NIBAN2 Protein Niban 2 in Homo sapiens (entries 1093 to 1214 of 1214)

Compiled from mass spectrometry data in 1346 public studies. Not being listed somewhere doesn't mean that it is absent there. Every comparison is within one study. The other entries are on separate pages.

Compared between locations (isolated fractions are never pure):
- 30,000 g pellet vs 10,000 g pellet — extracellular vesicles from conditioned medium of human Jurkat cells — 1.8-fold higher (n=3)
- 100,000 g pellet vs 10,000 g pellet — extracellular vesicles from conditioned medium of human Jurkat cells — 2.2-fold higher (n=3)
- KURAMOCHI vs OVSAHO cells — Homo sapiens — 2.1-fold higher (n=6)
- CD44-negative GLAST-negative oligodendrocyte-like cells vs CD44-positive GLAST-positive astrocyte-like cells — sorted cells of the IDH1-mutant astrocytoma-derived line LGG275 after growth factor withdrawal — 2.7-fold lower (n=3)
- MCF-7 vs HEK293 cells — Homo sapiens — 5.6-fold higher (n=3)
- MDA-MB-453 exosomes vs MCF7 exosomes — Homo sapiens extracellular vesicles — 2.5-fold higher (n=4)
- nucleus vs cytosol — human neural stem cells — 1.7-fold lower (n=4)
- islets vs exocrine tissue, non-pregnant — Homo sapiens — 1.7-fold lower (n=6)
- stroma vs tumor epithelium — Homo sapiens — 1.6-fold lower (n=15)
- PC3 vs 22RV1 cells, both vehicle controls in full medium — Homo sapiens — 4.8-fold higher (n=2)
- RKO cells vs iPSCs — Homo sapiens — 3-fold higher (n=3)
- SCC-25 cells vs HSC-6 cells — Homo sapiens — 3.1-fold lower (n=3)
- small extracellular vesicles vs cell lysate — human SW480 colorectal cancer cells — 110-fold higher (n=3)
- large extracellular vesicles vs cell lysate — human SW480 colorectal cancer cells — 120-fold higher (n=3)
- small membrane-bound remnants vs cell lysate — human SW480 colorectal cancer cells — 37-fold higher (n=3)
- small extracellular vesicles vs cell lysate — human SW620 colorectal cancer cells — 110-fold higher (n=3)
- large extracellular vesicles vs cell lysate — human SW620 colorectal cancer cells — 100-fold higher (n=3)
- small membrane-bound remnants vs cell lysate — human SW620 colorectal cancer cells — 26-fold higher (n=3)
- extracellular vesicles vs whole cell lysate — Homo sapiens trophectoderm stem cells — 4.5-fold higher (n=6)

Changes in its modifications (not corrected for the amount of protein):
- K401 acetylation (Q96TA1): HDAC3 knockout with catalytically inactive HDAC3 vs wild type — human HAP1 cells — 1.5-fold lower (n=3)
- K62 GlyGly(K) remnant of ubiquitin and ISG15 conjugation (Q96TA1): ISG15 knockdown vs control — lipid droplets isolated from oleic acid-treated, Mycobacterium tuberculosis-infected human THP-1 macrophages — quantified only in Control (n=3)
- K83 acetylation (Q96TA1): HDAC3 knockout with catalytically inactive HDAC3 vs wild type — human HAP1 cells — 1.5-fold lower (n=3)
- S624 phosphorylation (Q96TA1): 10% serum (10 min) vs untreated — human BT-474 cells — 3.4-fold lower (n=4)
- S624 phosphorylation (Q96TA1): 10% serum (10 min) vs untreated — human cardiac myocytes (HCM) in culture — 5-fold lower (n=4)
- S624 phosphorylation (Q96TA1): 10% serum (10 min) vs untreated — human DLD-1 cells — 2.2-fold lower (n=4)
- S624 phosphorylation (Q96TA1): 10% serum (10 min) vs untreated — human HaCaT cells — 15-fold lower (n=4)
- S624 phosphorylation (Q96TA1): lapatinib (24 h) vs DMSO — human OE19 oesophageal adenocarcinoma cells — 1.6-fold higher (n=3)
- S624 phosphorylation (Q96TA1): 2 µM rosiglitazone vs solvent control — differentiated human SGBS adipocytes at day 12 — 1.9-fold lower (n=4)
- S624 phosphorylation (Q96TA1): 10 µM L41 (72 h) vs untreated — human U251 glioblastoma cells — 2.7-fold lower (n=4)
- S624 phosphorylation (Q96TA1): trametinib (1 µM, 2 h) vs DMSO — human WM239a melanoma cells stably expressing BRAF V600E — 6.5-fold higher (n=4)
- S638 phosphorylation (Q96TA1): lapatinib (24 h) vs DMSO — human OE19 oesophageal adenocarcinoma cells — 2.5-fold lower (n=3)
- S638 phosphorylation (Q96TA1): SCF (8 min) vs untreated — human skin-derived mast cells cultured from skin — quantified only in SCF 8 min (n=3)
- S638 phosphorylation (Q96TA1): MRTX1257 (24 h) vs DMSO — human SW837 colorectal cancer cells — 1.3-fold higher (n=4)
- S641 phosphorylation (Q96TA1): Salmonella infection (30 min) vs uninfected — human HCT116 cells — 1.8-fold lower (n=3)
- S641 phosphorylation (Q96TA1): 500 nM HSND80 (4 h) vs DMSO — human MDA-MB-231 breast cancer cells — 2.9-fold lower (n=4)
- S641 phosphorylation (Q96TA1): 500 nM HSND80 (24 h) vs DMSO — human MDA-MB-231 breast cancer cells — 2.9-fold lower (n=4)
- S641 phosphorylation (Q96TA1): 2 µM rosiglitazone vs solvent control — differentiated human SGBS adipocytes at day 12 — 2.5-fold lower (n=4)
- S641 phosphorylation (Q96TA1): SCF (8 min) vs untreated — human skin-derived mast cells cultured from skin — 9-fold higher (n=3)
- S641 phosphorylation (Q96TA1): SCF (30 min) vs untreated — human skin-derived mast cells cultured from skin — 5.8-fold higher (n=3)
- S641 phosphorylation (Q96TA1): SCF (8 min) vs untreated — human skin-derived mast cells cultured from foreskin tissue — 9-fold higher (n=3)
- S641 phosphorylation (Q96TA1): SCF (30 min) vs untreated — human skin-derived mast cells cultured from foreskin tissue — 5.8-fold higher (n=3)
- S641 phosphorylation (Q96TA1): 8 days vs 0 min of differentiation — human pluripotent stem cells differentiating into cerebral organoids — 1.5-fold lower (n=4)
- S641 phosphorylation (Q96TA1): LB-100 (4 µM, 12 h) vs untreated — human SW-480 colorectal adenocarcinoma cells — 1.6-fold lower (n=4)
- S641 phosphorylation (Q96TA1): lipid-tethered Siglec-9 glycopolypeptide vs vehicle, both with LPS for 5 min — CMAS knockout THP-1 macrophages stimulated with LPS — 1.3-fold higher (n=3)
- S641 phosphorylation (Q96TA1): ETC-159 (56 h) vs vehicle — orthotopic xenograft tumours of human HPAF-II pancreatic cancer cells in NSG mice — 2.7-fold higher (n=5)
- S641 and/or S646 phosphorylation (Q96TA1): monkeypox virus infection (24 h) vs mock — human foreskin fibroblast HFF-1 cells — quantified only in MPXV 24 h (n=5)
- S646 phosphorylation (Q96TA1): 10% serum (10 min) vs untreated — human DLD-1 cells — 2.4-fold higher (n=4)
- S646 phosphorylation (Q96TA1): MRTX1257 (24 h) vs DMSO — human NCI-H358 lung cancer cells — 1.7-fold lower (n=4)
- S646 phosphorylation (Q96TA1): FGF4 (1 h) vs untreated — human MCF-7 breast cancer cells — 13-fold higher (n=3)
- S646 phosphorylation (Q96TA1): 500 nM HSND80 (4 h) vs DMSO — human MDA-MB-231 breast cancer cells — 5.8-fold lower (n=4)
- S646 phosphorylation (Q96TA1): 500 nM HSND80 (24 h) vs DMSO — human MDA-MB-231 breast cancer cells — 2.1-fold lower (n=4)
- S646 phosphorylation (Q96TA1): MRTX1257 (24 h) vs DMSO — human MIA PaCa-2 pancreatic cancer cells — 1.5-fold lower (n=4)
- S646 phosphorylation (Q96TA1): 2 µM rosiglitazone vs solvent control — differentiated human SGBS adipocytes at day 12 — 2-fold lower (n=4)
- S646 phosphorylation (Q96TA1): SCF (30 min) vs untreated — human skin-derived mast cells cultured from skin — quantified only in SCF 30 min (n=3)
- S646 phosphorylation (Q96TA1): SCF (30 min) vs untreated — human skin-derived mast cells cultured from foreskin tissue — quantified only in SCF 30 min (n=3)
- S646 phosphorylation (Q96TA1): MRTX1257 (24 h) vs DMSO — human SW837 colorectal cancer cells — 1.4-fold lower (n=4)
- S646 phosphorylation (Q96TA1): 10 µM L41 (72 h) vs untreated — human U251 glioblastoma cells — 13-fold lower (n=4)
- S665 phosphorylation (Q96TA1): hypoxia and glucose deprivation vs normoxia and glucose-replete — human 5637 bladder cancer cells — 2.4-fold lower (n=3)
- S665 phosphorylation (Q96TA1): osimertinib-resistant AZR3 vs sensitive parental, both treated with 50 nM osimertinib for 1 h — human H1975 lung adenocarcinoma cells — 3.7-fold lower (n=3)
- S665 phosphorylation (Q96TA1): osimertinib-resistant AZR4 vs sensitive parental, both treated with 50 nM osimertinib for 1 h — human H1975 lung adenocarcinoma cells — 2.3-fold lower (n=3)
- S665 phosphorylation (Q96TA1): MRTX1257 (72 h) vs DMSO — human NCI-H358 lung cancer cells — 1.5-fold higher (n=4)
- S665 phosphorylation (Q96TA1): DYRK1B-SFB overexpression (doxycycline, 36 h) vs DYRK1B control line — human RPE1 epithelial cells — 1.4-fold higher (n=2)
- S665 phosphorylation (Q96TA1): 8 days vs 0 min of differentiation — human pluripotent stem cells differentiating into cerebral organoids — 1.4-fold lower (n=4)
- S665 phosphorylation (Q96TA1): MRTX1257 (72 h) vs DMSO — human SW837 colorectal cancer cells — 1.4-fold higher (n=4)
- S665 phosphorylation (Q96TA1): hypoxia and glucose deprivation vs normoxia and glucose-replete — human T24 bladder cancer cells — 2.8-fold lower (n=3)
- S665 phosphorylation (Q96TA1): 10 µM L41 (72 h) vs untreated — human U251 glioblastoma cells — 2-fold lower (n=4)
- S681 phosphorylation (Q96TA1): hypoxia and glucose deprivation vs normoxia and glucose-replete — human 5637 bladder cancer cells — 2.4-fold lower (n=3)
- S681 phosphorylation (Q96TA1): 500 nM HSND80 (24 h) vs DMSO — human MDA-MB-231 breast cancer cells — 3-fold lower (n=4)
- S681 phosphorylation (Q96TA1): copanlisib plus subasumstat (24 h) vs vehicle control (24 h) — human pancreatic ductal adenocarcinoma cells — 1.7-fold lower (n=3)
- S681 phosphorylation (Q96TA1): 8 days vs 0 min of differentiation — human pluripotent stem cells differentiating into cerebral organoids — 1.4-fold lower (n=4)
- S681 phosphorylation (Q96TA1): hypoxia and glucose deprivation vs normoxia and glucose-replete — human T24 bladder cancer cells — 2.8-fold lower (n=3)
- S681 phosphorylation (Q96TA1): 10 µM L41 (72 h) vs untreated — human U251 glioblastoma cells — 1.9-fold lower (n=4)
- S691 phosphorylation (Q96TA1): CRP-XL (10 µg/ml, 5 min) vs resting — washed blood platelets from healthy adult volunteers — 2.5-fold higher (n=5)
- S691 phosphorylation (Q96TA1): 500 nM HSND80 (4 h) vs DMSO — human MDA-MB-231 breast cancer cells — 3.4-fold lower (n=4)
- S691 phosphorylation (Q96TA1): 500 nM HSND80 (24 h) vs DMSO — human MDA-MB-231 breast cancer cells — 3.7-fold lower (n=4)
- S691 phosphorylation (Q96TA1): cisplatin for 24 h vs untreated, V5 control cells — human OVCAR5 ovarian cancer cells — 320-fold higher (n=4)
- S691 phosphorylation (Q96TA1): USP7 inhibitor (2 h) vs untreated — human retinal pigment epithelial cells — 1.5-fold higher (n=3)
- S691 phosphorylation (Q96TA1): okadaic acid vs untreated — human retinal pigment epithelial cells — 1.5-fold higher (n=3)
- S692 phosphorylation (Q96TA1): CRP-XL (10 µg/ml, 5 min) vs resting — washed blood platelets from healthy adult volunteers — 2.3-fold higher (n=5)
- S692 phosphorylation (Q96TA1): 10% serum (10 min) vs untreated — human BT-474 cells — 1.7-fold higher (n=4)
- S692 phosphorylation (Q96TA1): 10% serum (10 min) vs untreated — human cardiac myocytes (HCM) in culture — 2.4-fold higher (n=4)
- S692 phosphorylation (Q96TA1): 10% serum (10 min) vs untreated — human DLD-1 cells — 2.3-fold higher (n=4)
- S692 phosphorylation (Q96TA1): MRTX1257 (24 h) vs DMSO — human NCI-H358 lung cancer cells — 1.5-fold lower (n=4)
- S692 phosphorylation (Q96TA1): monkeypox virus infection (24 h) vs mock — human foreskin fibroblast HFF-1 cells — 2.2-fold higher (n=5)
- S692 phosphorylation (Q96TA1): MRTX1257 (24 h) vs DMSO — human MIA PaCa-2 pancreatic cancer cells — 1.4-fold lower (n=4)
- S692 phosphorylation (Q96TA1): lapatinib (24 h) vs DMSO — human OE19 oesophageal adenocarcinoma cells — 2.2-fold lower (n=3)
- S692 phosphorylation (Q96TA1): SCF (8 min) vs untreated — human skin-derived mast cells cultured from skin — 3.1-fold higher (n=3)
- S692 phosphorylation (Q96TA1): SCF (30 min) vs untreated — human skin-derived mast cells cultured from skin — 4.1-fold higher (n=3)
- S692 phosphorylation (Q96TA1): SCF (8 min) vs untreated — human skin-derived mast cells cultured from foreskin tissue — 4.4-fold higher (n=3)
- S692 phosphorylation (Q96TA1): SCF (30 min) vs untreated — human skin-derived mast cells cultured from foreskin tissue — 4.1-fold higher (n=3)
- S692 phosphorylation (Q96TA1): 4 days vs 0 min of differentiation — human pluripotent stem cells differentiating into cerebral organoids — 1.4-fold lower (n=4)
- S692 phosphorylation (Q96TA1): 8 days vs 0 min of differentiation — human pluripotent stem cells differentiating into cerebral organoids — 1.6-fold lower (n=4)
- S692 phosphorylation (Q96TA1): MRTX1257 (72 h) vs DMSO — human SW837 colorectal cancer cells — 1.4-fold higher (n=4)
- S692 phosphorylation (Q96TA1): hypoxia and glucose deprivation vs normoxia and glucose-replete — human T24 bladder cancer cells — 2.6-fold lower (n=3)
- S692 phosphorylation (Q96TA1): ETC-159 (56 h) vs vehicle — orthotopic xenograft tumours of human HPAF-II pancreatic cancer cells in NSG mice — 1.9-fold higher (n=5)
- S692 and/or S696 phosphorylation (Q96TA1): erdafitinib-resistant vs parental — human JMSU1 bladder cancer cells — 4.3-fold higher (n=3)
- S696 phosphorylation (Q96TA1): 10% serum (10 min) vs untreated — human BT-474 cells — 1.7-fold higher (n=4)
- S696 phosphorylation (Q96TA1): 10% serum (10 min) vs untreated — human cardiac myocytes (HCM) in culture — 2.4-fold higher (n=4)
- S696 phosphorylation (Q96TA1): 10% serum (10 min) vs untreated — human DLD-1 cells — 2.3-fold higher (n=4)
- S696 phosphorylation (Q96TA1): monkeypox virus infection (24 h) vs mock — human foreskin fibroblast HFF-1 cells — 2.6-fold higher (n=5)
- S696 phosphorylation (Q96TA1): activation for 15 min vs unstimulated — human Jurkat T cells — 2.5-fold higher (n=3)
- S696 phosphorylation (Q96TA1): activation for 6 h vs unstimulated — human Jurkat T cells — 3.1-fold higher (n=3)
- S696 phosphorylation (Q96TA1): activation for 18 h vs unstimulated — human Jurkat T cells — 2.1-fold higher (n=3)
- S696 phosphorylation (Q96TA1): FGF4 (1 h) vs untreated — human MCF-7 breast cancer cells — 2.4-fold higher (n=3)
- S696 phosphorylation (Q96TA1): 500 nM HSND80 (4 h) vs DMSO — human MDA-MB-231 breast cancer cells — 4-fold lower (n=4)
- S696 phosphorylation (Q96TA1): 500 nM HSND80 (24 h) vs DMSO — human MDA-MB-231 breast cancer cells — 3.7-fold lower (n=4)
- S696 phosphorylation (Q96TA1): lapatinib (24 h) vs DMSO — human OE19 oesophageal adenocarcinoma cells — 2.5-fold lower (n=3)
- S696 phosphorylation (Q96TA1): USP7 inhibitor (2 h) vs untreated — human retinal pigment epithelial cells — 1.5-fold higher (n=3)
- S696 phosphorylation (Q96TA1): okadaic acid vs untreated — human retinal pigment epithelial cells — 1.4-fold higher (n=3)
- S696 phosphorylation (Q96TA1): SCF (8 min) vs untreated — human skin-derived mast cells cultured from skin — 7-fold higher (n=3)
- S696 phosphorylation (Q96TA1): SCF (30 min) vs untreated — human skin-derived mast cells cultured from skin — 14-fold higher (n=3)
- S696 phosphorylation (Q96TA1): SCF (8 min) vs untreated — human skin-derived mast cells cultured from foreskin tissue — 10-fold higher (n=3)
- S696 phosphorylation (Q96TA1): SCF (30 min) vs untreated — human skin-derived mast cells cultured from foreskin tissue — 14-fold higher (n=3)
- S696 phosphorylation (Q96TA1): 4 days vs 0 min of differentiation — human pluripotent stem cells differentiating into cerebral organoids — 1.4-fold lower (n=4)
- S696 phosphorylation (Q96TA1): 8 days vs 0 min of differentiation — human pluripotent stem cells differentiating into cerebral organoids — 1.7-fold lower (n=4)
- S696 phosphorylation (Q96TA1): LB-100 (4 µM, 12 h) vs untreated — human SW-480 colorectal adenocarcinoma cells — 1.6-fold higher (n=4)
- S696 phosphorylation (Q96TA1): MRTX1257 (24 h) vs DMSO — human SW837 colorectal cancer cells — 1.5-fold higher (n=4)
- S696 phosphorylation (Q96TA1): MRTX1257 (72 h) vs DMSO — human SW837 colorectal cancer cells — 4.2-fold higher (n=4)
- S696 phosphorylation (Q96TA1): hypoxia and glucose deprivation vs normoxia and glucose-replete — human T24 bladder cancer cells — 2.7-fold lower (n=3)
- S696 phosphorylation (Q96TA1): ETC-159 (56 h) vs vehicle — orthotopic xenograft tumours of human HPAF-II pancreatic cancer cells in NSG mice — 1.8-fold higher (n=5)
- T651 phosphorylation (Q96TA1): 2 µM rosiglitazone vs solvent control — differentiated human SGBS adipocytes at day 12 — 2.4-fold lower (n=4)
- Y482 phosphotyrosine (Q96TA1): ETC-159 (56 h) vs vehicle — orthotopic xenograft tumours of human HPAF-II pancreatic cancer cells in NSG mice — 2-fold lower (n=5)